Title: Oryza sativa Os04g0117800 (Os04g0117800 protein) [A0A0P0W696]

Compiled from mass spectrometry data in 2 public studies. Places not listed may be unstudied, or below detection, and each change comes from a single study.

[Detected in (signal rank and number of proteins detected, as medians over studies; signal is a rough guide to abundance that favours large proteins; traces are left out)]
- seed | no. 370 of 6000 (1 study)
- leaf | no. 780 of 7700 (2 studies, 650 to 910)

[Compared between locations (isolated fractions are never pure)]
- seed vs leaf — Oryza sativa — 2.3-fold higher (n=3)